Carbonic anhydrase (CA2), Sus scrofa [F1RXC2]

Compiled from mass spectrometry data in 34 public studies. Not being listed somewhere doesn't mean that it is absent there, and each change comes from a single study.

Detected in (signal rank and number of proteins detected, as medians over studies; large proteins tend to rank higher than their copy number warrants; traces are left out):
stomach fundus; no. 10 of 2400 (1 study)
stomach pylorus; no. 13 of 3000 (1 study)
duodenum; no. 130 of 3500 (1 study)
kidney; no. 180 of 3300 (1 study)
pancreas; no. 270 of 6500 (2 studies, 130 to 400)
cerebral cortex; no. 260 of 4600 (1 study)
caudate nucleus; no. 300 of 5100 (1 study)
lung; no. 300 of 4200 (2 studies, 110 to 490)
right atrium; no. 350 of 5200 (1 study)
lung; no. 270 of 2800 (2 studies, 64 to 470)
peripheral blood mononuclear cells; no. 310 of 2800 (1 study)
lung upper lobe; no. 310 of 2900 (1 study)
blood plasma; no. 200 of 1000 (1 study)
endometrium; no. 470 of 5100 (1 study)
fermented sausage (Sus scrofa with Lactococcus lactis); no. 300 of 1900 (1 study)
cecum; no. 420 of 3500 (1 study)
lung lower lobe; no. 400 of 3200 (1 study)
liver; no. 470 of 3700 (2 studies, 380 to 560)
left ventricle; no. 620 of 5000 (1 study)
sperm; no. 420 of 1700 (1 study)
right ventricle; no. 740 of 5000 (1 study)
blood serum; no. 220 of 320 (1 study)
left atrium; no. 890 of 5200 (1 study)
sperm; no. 490 of 1500 (2 studies, 400 to 580)
proximal colon; no. 820 of 3500 (1 study)
cerebrospinal fluid; no. 390 of 740 (1 study)
distal colon; no. 830 of 3200 (1 study)
vocal fold; no. 620 of 1600 (1 study)
pancreatic ductal organoids; no. 1600 of 8300 (1 study)
heart left ventricle; no. 910 of 2400 (2 studies, 730 to 1100)
skeletal muscle; no. 1100 of 3000 (1 study)
heart; no. 970 of 2400 (1 study)
glomerulus; no. 750 of 1400 (1 study)
breast; no. 1400 of 2200 (1 study)

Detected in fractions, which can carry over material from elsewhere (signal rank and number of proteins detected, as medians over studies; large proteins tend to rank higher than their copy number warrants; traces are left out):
gastric parietal cells, stimulation-associated vesicles; no. 140 of 2400 (1 study)
gastric parietal cells, tubulovesicles; no. 190 of 2400 (1 study)
kidney, cytosol; no. 170 of 1600 (1 study)

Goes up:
240 days vs 60 days of age — backfat of Ningxiang barrow pigs — 1.7× (n=3)
abdominal sepsis with early APRV vs sham laparotomy — blood plasma of female Yorkshire pigs depleted of abundant proteins, 36 h into the experiment — 3.7× (n=4)
6 months vs 0 months old, large-body Lijiang pigs — longissimus dorsi muscle of large-body Lijiang pigs — 14× (n=3)
6 months vs 0 months old, small-body Lijiang pigs — longissimus dorsi muscle of small-body Lijiang pigs — 14× (n=3)

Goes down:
Duchenne muscular dystrophy model (DMD exon 52 deletion) vs wild type — skeletal muscle (tibialis cranialis) of 3.5-month-old pigs — 3.1× (n=3)

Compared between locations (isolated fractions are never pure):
jejunum vs proximal colon — gastrointestinal mucus of adult pig — 1.5× lower (n=3)